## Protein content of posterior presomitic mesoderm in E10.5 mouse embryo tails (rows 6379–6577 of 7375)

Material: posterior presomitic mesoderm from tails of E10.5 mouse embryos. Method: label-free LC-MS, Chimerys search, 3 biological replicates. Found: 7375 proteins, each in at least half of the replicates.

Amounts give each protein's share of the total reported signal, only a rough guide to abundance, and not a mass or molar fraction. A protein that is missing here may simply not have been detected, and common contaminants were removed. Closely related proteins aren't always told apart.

| Rank | Gene | Accession | Name | Amount (ppm) | Found in |
| --- | --- | --- | --- | --- | --- |
| 6379 | Kdsr | Q6GV12 | 3-ketodihydrosphingosine reductase | 1.5 | 3/3 |
| 6380 | Cenpq | A0A1I7Q4A6 | Centromere protein Q | 1.5 | 3/3 |
| 6381 | Fzr1 | Q3U2B8 | Putative uncharacterized protein | 1.5 | 3/3 |
| 6382 | Nphp1 | A2APS1 | Nephrocystin-1 | 1.5 | 3/3 |
| 6383 | Srgap1 | D3YZW1 | SLIT-ROBO Rho GTPase-activating protein 1 | 1.5 | 3/3 |
| 6384 | Dlx6 | P70397 | Homeobox protein DLX-6 | 1.5 | 3/3 |
| 6385 | Cd47 | E5Q371 | Integrin-associated protein | 1.5 | 3/3 |
| 6386 | Armc9 | Q9D2I5 | LisH domain-containing protein ARMC9 | 1.5 | 2/3 |
| 6387 | Mis18a | Q9CZJ6 | Protein Mis18-alpha | 1.5 | 3/3 |
| 6388 | Mlx | A2BFB0 | MAX-like protein X, isoform CRA_b | 1.5 | 3/3 |
| 6389 | Cep85 | Q8BMK0 | Centrosomal protein of 85 kDa | 1.5 | 3/3 |
| 6390 | Midn | Q3TPJ7 | Midnolin | 1.5 | 3/3 |
| 6391 | Schip1 | Q3TI53 | Schwannomin-interacting protein 1 | 1.5 | 3/3 |
| 6392 | Tppp3 | Q9CRB6 | Tubulin polymerization-promoting protein family member 3 | 1.5 | 3/3 |
| 6393 | Serpinb9 | O08797 | Leukocyte elastase inhibitor | 1.5 | 2/3 |
| 6394 | Ighmbp2 | A0A0B4J1E3 | DNA-binding protein SMUBP-2 | 1.5 | 3/3 |
| 6395 | Cep57 | Q8CEE0 | Centrosomal protein of 57 kDa | 1.5 | 3/3 |
| 6396 | Q8BW35 | Q8BW35 | Acyl-coenzyme A oxidase | 1.5 | 3/3 |
| 6397 | Cpm | Q80V42 | Carboxypeptidase M | 1.5 | 3/3 |
| 6398 | Rcc1l | Q548B0 | RCC1-like G exchanging factor-like protein | 1.5 | 3/3 |
| 6399 | Chid1 | A0A0R4J242 | Chitinase domain-containing protein 1 | 1.5 | 3/3 |
| 6400 | Cdk16 | Q543G3 | PCTAIRE-motif protein kinase 1 | 1.5 | 3/3 |
| 6401 | Trim16 | Q5SVT2 | Tripartite motif-containing protein 16 | 1.5 | 3/3 |
| 6402 | Rragd | B1AWT3 | Ras-related GTP-binding protein D | 1.4 | 3/3 |
| 6403 | P33monox | Q9DBN4 | Putative monooxygenase p33MONOX | 1.4 | 3/3 |
| 6404 | Slc15a4 | Q91W98 | Solute carrier family 15 member 4 | 1.4 | 3/3 |
| 6405 | Crtc2 | Q3U182 | CREB-regulated transcription coactivator 2 | 1.4 | 3/3 |
| 6406 | Pip5k1a | P70182 | Phosphatidylinositol 4-phosphate 5-kinase type-1 alpha | 1.4 | 3/3 |
| 6407 | Acsl6 | Q5F2D0 | Putative uncharacterized protein | 1.4 | 3/3 |
| 6408 | Trmu | Q9DAT5 | Mitochondrial tRNA-specific 2-thiouridylase 1 | 1.4 | 3/3 |
| 6409 | Zfp947 | Q0VAV0 | Predicted gene, EG210853 | 1.4 | 2/3 |
| 6410 | Sipa1l1 | Q8C0T5 | Signal-induced proliferation-associated 1-like protein 1 | 1.4 | 3/3 |
| 6411 | Abcc1 | O35379 | Multidrug resistance-associated protein 1 | 1.4 | 3/3 |
| 6412 | Acyp2 | P56375 | Acylphosphatase-2 | 1.4 | 2/3 |
| 6413 | Adck1 | Q9D0L4 | AarF domain-containing protein kinase 1 | 1.4 | 3/3 |
| 6414 | Zgrf1 | Q0VGT4 | 5'-3' DNA helicase ZGRF1 | 1.4 | 3/3 |
| 6415 | Fanca | B2RWU3 | Fanconi anemia, complementation group A | 1.4 | 3/3 |
| 6416 | Maskbp3 | F6RUI8 | Ankyrin repeat and KH domain-containing 1 | 1.4 | 3/3 |
| 6417 | Arhgef16 | Q3U5C8 | Rho guanine nucleotide exchange factor 16 | 1.4 | 3/3 |
| 6418 | Rad17 | Q3UYY2 | Putative uncharacterized protein | 1.4 | 3/3 |
| 6419 | Fhip1b | A0A1C7CYU5 | FTS and Hook-interacting protein | 1.4 | 3/3 |
| 6420 | Ccnyl1 | D3YUJ3 | Cyclin-Y-like protein 1 | 1.4 | 3/3 |
| 6421 | Slf1 | Q8R3P9 | SMC5-SMC6 complex localization factor protein 1 | 1.4 | 2/3 |
| 6422 | Rac3 | P60764 | Ras-related C3 botulinum toxin substrate 3 | 1.4 | 3/3 |
| 6423 | Sac3d1 | A6H687 | SAC3 domain-containing protein 1 | 1.4 | 3/3 |
| 6424 | Ssbp2 | Q9CYZ8 | Single-stranded DNA-binding protein 2 | 1.4 | 3/3 |
| 6425 | Acss1 | Q69Z91 | Acetyl-coenzyme A synthetase | 1.4 | 3/3 |
| 6426 | Tbc1d22b | Q80VE5 | TBC1 domain family, member 22B | 1.4 | 3/3 |
| 6427 | Cmtm4 | Q8CJ61 | CKLF-like MARVEL transmembrane domain-containing protein 4 | 1.4 | 2/3 |
| 6428 | Wrap53 | Q8VC51 | Telomerase Cajal body protein 1 | 1.4 | 3/3 |
| 6429 | Fam76b | Q80XP8 | Protein FAM76B | 1.4 | 3/3 |
| 6430 | Nfatc2 | B5B2R5 | Nuclear factor of activated T-cells c2 isoform IB-IIL-VIIa | 1.4 | 2/3 |
| 6431 | Plcd1 | G5DDB7 | Phosphoinositide phospholipase C | 1.4 | 3/3 |
| 6432 | Deptor | B2ZRS3 | Depdc6-001 | 1.4 | 3/3 |
| 6433 | Mthfr | A2A7F7 | Methylenetetrahydrofolate reductase | 1.4 | 3/3 |
| 6434 | Pop7 | Q9DCH2 | Ribonuclease P protein subunit p20 | 1.4 | 3/3 |
| 6435 | Klc3 | Q91W40 | Kinesin light chain 3 | 1.4 | 2/3 |
| 6436 | Vash1 | A0PCF8 | Vasohibin 1 | 1.4 | 3/3 |
| 6437 | Snai1 | Q4FK48 | Snai1 protein | 1.4 | 3/3 |
| 6438 | Mex3c | Q05A36 | RNA-binding E3 ubiquitin-protein ligase MEX3C | 1.4 | 3/3 |
| 6439 | Baz2b | A2AUY4 | Bromodomain adjacent to zinc finger domain protein 2B | 1.4 | 3/3 |
| 6440 | Gas1 | A0A0R4J0T7 | Growth arrest-specific protein 1 | 1.4 | 3/3 |
| 6441 | Hgsnat | Q3UDW8 | Heparan-alpha-glucosaminide N-acetyltransferase | 1.4 | 3/3 |
| 6442 | Dusp28 | Q8BTR5 | Dual specificity phosphatase 28 | 1.4 | 2/3 |
| 6443 | Cep68 | Q8C0D9 | Centrosomal protein of 68 kDa | 1.4 | 3/3 |
| 6444 | Thnsl2 | Q80W22 | Threonine synthase-like 2 | 1.4 | 3/3 |
| 6445 | Nrbf2 | Q8VCQ3 | Nuclear receptor-binding factor 2 | 1.4 | 3/3 |
| 6446 | Capn6 | O35646 | Calpain-6 | 1.4 | 3/3 |
| 6447 | Itih4 | A6X935 | Inter alpha-trypsin inhibitor, heavy chain 4 | 1.4 | 2/3 |
| 6448 | S100a13 | A0A0A0MQ90 | Protein S100-A13 | 1.4 | 2/3 |
| 6449 | Ubtd2 | Q6PGH0 | Ubiquitin domain-containing protein 2 | 1.4 | 3/3 |
| 6450 | Rest | Q8VIG1 | RE1-silencing transcription factor | 1.4 | 3/3 |
| 6451 | Fez2 | Q6TYB5 | Fasciculation and elongation protein zeta-2 | 1.4 | 3/3 |
| 6452 | D17H6S56E-5 | P97406 | Envelope protein | 1.4 | 3/3 |
| 6453 | Cspp1 | B2RX88 | Centrosome and spindle pole associated protein 1 | 1.4 | 3/3 |
| 6454 | Oscp1 | A2A8Y5 | Organic solute carrier 1 | 1.4 | 3/3 |
| 6455 | Ano10 | Q8BH79 | Anoctamin-10 | 1.4 | 3/3 |
| 6456 | Fbxo42 | Q6PDJ6 | F-box only protein 42 | 1.4 | 3/3 |
| 6457 | Wdr44 | Q6NVE8 | WD repeat-containing protein 44 | 1.4 | 3/3 |
| 6458 | Kyat1 | Q8BTY1 | Kynurenine--oxoglutarate transaminase 1 | 1.4 | 3/3 |
| 6459 | N4bp2l2 | Q8JZS6 | NEDD4-binding protein 2-like 2 | 1.4 | 3/3 |
| 6460 | Panx1 | Q3U181 | Pannexin | 1.3 | 3/3 |
| 6461 | Smad2 | Q62432 | Mothers against decapentaplegic homolog 2 | 1.3 | 2/3 |
| 6462 | Prelid1 | Q8R107 | PRELI domain-containing protein 1, mitochondrial | 1.3 | 3/3 |
| 6463 | Hoxd9 | P28357 | Homeobox protein Hox-D9 | 1.3 | 3/3 |
| 6464 | Timm17a | Q9Z0V8 | Mitochondrial import inner membrane translocase subunit Tim17-A | 1.3 | 3/3 |
| 6465 | Dsc2 | P55292 | Desmocollin-2 | 1.3 | 3/3 |
| 6466 | Uimc1 | A0A0R4J073 | BRCA1-A complex subunit RAP80 | 1.3 | 3/3 |
| 6467 | Madd | A2AGQ8 | MAP kinase-activating death domain protein | 1.3 | 3/3 |
| 6468 | Acox3 | Q9EPL9 | Peroxisomal acyl-coenzyme A oxidase 3 | 1.3 | 3/3 |
| 6469 | Mtbp | Q8BJS8 | Mdm2-binding protein | 1.3 | 3/3 |
| 6470 | Nefm | A0A0R4J036 | Neurofilament 3, medium | 1.3 | 3/3 |
| 6471 | Ddhd2 | Q80Y98 | Triacylglycerol hydrolase DDHD2 | 1.3 | 3/3 |
| 6472 | Ankrd11 | E9Q4F8 | Ankyrin repeat domain-containing protein 11 | 1.3 | 3/3 |
| 6473 | Cercam | A3KGW5 | Inactive glycosyltransferase 25 family member 3 | 1.3 | 2/3 |
| 6474 | Trim26 | J3QN94 | Tripartite motif-containing protein 26 | 1.3 | 3/3 |
| 6475 | Psmb10 | O35955 | Proteasome subunit beta type-10 | 1.3 | 3/3 |
| 6476 | Uvrag | Q8BXW8 | Putative uncharacterized protein | 1.3 | 3/3 |
| 6477 | Pik3ap1 | Q9EQ32 | Phosphoinositide 3-kinase adapter protein 1 | 1.3 | 3/3 |
| 6478 | Fgf8 | P37237 | Fibroblast growth factor 8 | 1.3 | 3/3 |
| 6479 | Cry1 | P97784 | Cryptochrome-1 | 1.3 | 3/3 |
| 6480 | Znf618 | Q80YY7 | Zinc finger protein 618 | 1.3 | 3/3 |
| 6481 | Crym | Q3UPX0 | Crystallin, mu | 1.3 | 2/3 |
| 6482 | Alas1 | Q8VC19 | 5-aminolevulinate synthase, non-specific, mitochondrial | 1.3 | 3/3 |
| 6483 | Add2 | Q9QYB8 | Beta-adducin | 1.3 | 3/3 |
| 6484 | Fermt3 | Q8K1B8 | Fermitin family homolog 3 | 1.3 | 3/3 |
| 6485 | Slc25a36 | Q922G0 | Solute carrier family 25 member 36 | 1.3 | 3/3 |
| 6486 | Clptm1l | Q8BXA5 | Lipid scramblase CLPTM1L | 1.3 | 3/3 |
| 6487 | Sfrp2 | Q3UI35 | Putative uncharacterized protein | 1.3 | 3/3 |
| 6488 | Mindy1 | Q76LS9 | Ubiquitin carboxyl-terminal hydrolase MINDY-1 | 1.3 | 3/3 |
| 6489 | Colgalt2 | Q6NVG7 | Procollagen galactosyltransferase 2 | 1.3 | 3/3 |
| 6490 | Ube3b | Q9ES34 | Ubiquitin-protein ligase E3B | 1.3 | 3/3 |
| 6491 | Fign | Q9ERZ6 | Fidgetin | 1.3 | 3/3 |
| 6492 | Ppp1r1a | Q9ERT9 | Protein phosphatase 1 regulatory subunit 1A | 1.3 | 3/3 |
| 6493 | Maml1 | Q6T264 | Mastermind-like protein 1 | 1.3 | 3/3 |
| 6494 | Narf | Q9CYQ7 | Nuclear prelamin A recognition factor | 1.3 | 3/3 |
| 6495 | Fat3 | Q8BNA6 | Protocadherin Fat 3 | 1.3 | 3/3 |
| 6496 | Frmd6 | Q8C0V9 | FERM domain-containing protein 6 | 1.3 | 3/3 |
| 6497 | Gramd4 | Q5U4C7 | Gramd4 protein | 1.3 | 3/3 |
| 6498 | Pcnx3 | Q8VI59 | Pecanex-like protein 3 | 1.3 | 3/3 |
| 6499 | Hint3 | Q9CPS6 | Adenosine 5'-monophosphoramidase HINT3 | 1.3 | 3/3 |
| 6500 | Wnt5b | A0A0R4J1M1 | Protein Wnt | 1.3 | 2/3 |
| 6501 | Cldn3 | Q545A5 | Claudin | 1.3 | 2/3 |
| 6502 | Asb3 | A0A0N4SV07 | Ankyrin repeat and SOCS box protein 3 | 1.3 | 3/3 |
| 6503 | Atf7 | Q3TZR9 | Activating transcription factor 7, isoform CRA_a | 1.3 | 3/3 |
| 6504 | Cenpc | P49452 | Centromere protein C | 1.3 | 3/3 |
| 6505 | Ssh1 | Q76I79 | Protein phosphatase Slingshot homolog 1 | 1.3 | 3/3 |
| 6506 | Cop1 | B2RXW4 | Ring finger and WD repeat domain 2 | 1.3 | 2/3 |
| 6507 | Wdr20 | Q3UWE6 | MCG14935, isoform CRA_a | 1.3 | 3/3 |
| 6508 | Tent4a | Q6PB75 | Terminal nucleotidyltransferase 4A | 1.3 | 2/3 |
| 6509 | Stat2 | Q3UDU1 | Signal transducer and activator of transcription | 1.3 | 3/3 |
| 6510 | Fzd6 | Q61089 | Frizzled-6 | 1.3 | 3/3 |
| 6511 | Gbx2 | P48031 | Homeobox protein GBX-2 | 1.3 | 3/3 |
| 6512 | Acvr1b | Q61271 | Activin receptor type-1B | 1.3 | 3/3 |
| 6513 | Gstcd | Q5RL51 | Glutathione S-transferase C-terminal domain-containing protein | 1.3 | 3/3 |
| 6514 | Tmem129 | Q8K304 | E3 ubiquitin-protein ligase TM129 | 1.3 | 3/3 |
| 6515 | Notch2 | O35516 | Neurogenic locus notch homolog protein 2 | 1.3 | 3/3 |
| 6516 | Brca2 | P97929 | Breast cancer type 2 susceptibility protein homolog | 1.3 | 3/3 |
| 6517 | Urm1 | Q9D2P4 | Ubiquitin-related modifier 1 | 1.3 | 3/3 |
| 6518 | Abhd13 | Q80UX8 | Protein ABHD13 | 1.3 | 3/3 |
| 6519 | Msantd3 | Q9CR78 | Myb/SANT-like DNA-binding domain-containing protein 3 | 1.3 | 3/3 |
| 6520 | Klk1 | A0A0B6VSQ6 | Kallikrein 1 | 1.3 | 2/3 |
| 6521 | Tpst1 | Q4FK50 | Protein-tyrosine sulfotransferase 1, isoform CRA_a | 1.3 | 3/3 |
| 6522 | Tmem35a | Q9D328 | Novel acetylcholine receptor chaperone | 1.3 | 3/3 |
| 6523 | Atg2a | Q6P4T0 | Autophagy-related protein 2 homolog A | 1.3 | 3/3 |
| 6524 | Rab40c | Q8VHQ4 | Ras-related protein Rab-40C | 1.3 | 3/3 |
| 6525 | Snapc3 | Q9D2C9 | snRNA-activating protein complex subunit 3 | 1.3 | 3/3 |
| 6526 | Spink1 | P09036 | Serine protease inhibitor Kazal-type 1 | 1.3 | 2/3 |
| 6527 | Prkd1 | Q62101 | Serine/threonine-protein kinase D1 | 1.2 | 3/3 |
| 6528 | Degs1 | O09005 | Sphingolipid delta(4)-desaturase DES1 | 1.2 | 3/3 |
| 6529 | Med9 | Q8VCS6 | Mediator of RNA polymerase II transcription subunit 9 | 1.2 | 3/3 |
| 6530 | Nqo2 | Q9CVF5 | Putative uncharacterized protein | 1.2 | 2/3 |
| 6531 | Tm2d2 | Q8R0I4 | TM2 domain-containing protein 2 | 1.2 | 3/3 |
| 6532 | Tmem131l | Q3U3D7 | Transmembrane protein 131-like | 1.2 | 3/3 |
| 6533 | F8a | Q8CCG9 | 40-kDa huntingtin-associated protein | 1.2 | 3/3 |
| 6534 | Mid1ip1 | Q9CQ20 | Mid1-interacting protein 1 | 1.2 | 3/3 |
| 6535 | Nfkbib | Q60778 | NF-kappa-B inhibitor beta | 1.2 | 3/3 |
| 6536 | Plgrkt | Q9D3P8 | Plasminogen receptor (KT) | 1.2 | 3/3 |
| 6537 | Cbr3 | Q8K354 | Carbonyl reductase [NADPH] 3 | 1.2 | 3/3 |
| 6538 | Dock5 | B2RY04 | Dedicator of cytokinesis protein 5 | 1.2 | 3/3 |
| 6539 | Snx24 | Q9CRB0 | Sorting nexin-24 | 1.2 | 2/3 |
| 6540 | Tube1 | Q9D6T1 | Tubulin epsilon chain | 1.2 | 3/3 |
| 6541 | Lrfn4 | Q80XU8 | Leucine-rich repeat and fibronectin type-III domain-containing protein 4 | 1.2 | 3/3 |
| 6542 | Mfap4 | Q9D1H9 | Microfibril-associated glycoprotein 4 | 1.2 | 3/3 |
| 6543 | Ski | B1AUF1 | Ski oncogene | 1.2 | 3/3 |
| 6544 | Tspan3 | Q3U364 | Tetraspanin | 1.2 | 3/3 |
| 6545 | Setd1b | Q8CFT2 | Histone-lysine N-methyltransferase SETD1B | 1.2 | 3/3 |
| 6546 | Fbxl12 | A0A0R4J1W2 | F-box and leucine-rich repeat protein 12, isoform CRA_b | 1.2 | 3/3 |
| 6547 | Atrip | Q8BMG1 | ATR-interacting protein | 1.2 | 3/3 |
| 6548 | Auh | A0A0R4J023 | Methylglutaconyl-CoA hydratase, mitochondrial | 1.2 | 3/3 |
| 6549 | Cebpzos | Q8BTE5 | Protein CEBPZOS | 1.2 | 3/3 |
| 6550 | Tlcd3a | Q5ND56 | TLC domain-containing protein 3A | 1.2 | 2/3 |
| 6551 | Glrx | Q3U6L3 | Glutaredoxin, isoform CRA_a | 1.2 | 2/3 |
| 6552 | Uqcc4 | Q6RUT7 | Ubiquinol-cytochrome c reductase complex assembly factor 4 | 1.2 | 3/3 |
| 6553 | Znf652 | Q5DU09 | Zinc finger protein 652 | 1.2 | 3/3 |
| 6554 | Trp53rka | Q5U452 | non-specific serine/threonine protein kinase | 1.2 | 3/3 |
| 6555 | Tada2a | Q8CHV6 | Transcriptional adapter 2-alpha | 1.2 | 3/3 |
| 6556 | Nfrkb | Q6PIJ4 | Nuclear factor related to kappa-B-binding protein | 1.2 | 3/3 |
| 6557 | Dclk1 | Q8CHG1 | MKIAA0369 protein | 1.2 | 3/3 |
| 6558 | Tmem97 | Q8VD00 | Sigma intracellular receptor 2 | 1.2 | 3/3 |
| 6559 | Mthfsd | D3Z4L1 | Methenyltetrahydrofolate synthase domain-containing protein | 1.2 | 3/3 |
| 6560 | Postn | Q62009 | Periostin | 1.2 | 3/3 |
| 6561 | Cep44 | Q5HZK1 | Centrosomal protein of 44 kDa | 1.2 | 3/3 |
| 6562 | Pank3 | Q7M752 | Pantothenate kinase 3 | 1.2 | 3/3 |
| 6563 | Col2a1 | P28481 | Collagen alpha-1(II) chain | 1.2 | 3/3 |
| 6564 | Pla2g7 | Q60963 | Platelet-activating factor acetylhydrolase | 1.2 | 3/3 |
| 6565 | Tceal8 | Q9CZY2 | Transcription elongation factor A protein-like 8 | 1.2 | 3/3 |
| 6566 | Zbed3 | Q3TSB2 | Putative uncharacterized protein | 1.2 | 3/3 |
| 6567 | Nagk | Q9D997 | N-acetyl-D-glucosamine kinase | 1.2 | 3/3 |
| 6568 | Cln8 | Q8BNW2 | Putative uncharacterized protein | 1.2 | 3/3 |
| 6569 | Pot1b | H7BX60 | Protection of telomeres 1B | 1.2 | 3/3 |
| 6570 | Ube2j1 | Q3TV38 | Putative uncharacterized protein | 1.2 | 3/3 |
| 6571 | Gimap4 | Q99JY3 | GTPase IMAP family member 4 | 1.2 | 2/3 |
| 6572 | D030056L22Rik | Q3UMB2 | Uncharacterized protein | 1.2 | 2/3 |
| 6573 | Pdpr | Q7TSQ8 | Pyruvate dehydrogenase phosphatase regulatory subunit, mitochondrial | 1.2 | 3/3 |
| 6574 | Tecpr1 | Q80VP0 | Tectonin beta-propeller repeat-containing protein 1 | 1.2 | 3/3 |
| 6575 | Ston2 | E9PXP7 | Stonin-2 | 1.2 | 3/3 |
| 6576 | Foxo4 | Q9WVH3 | Forkhead box protein O4 | 1.2 | 3/3 |
| 6577 | Itfg1 | Q99KW9 | T-cell immunomodulatory protein | 1.2 | 3/3 |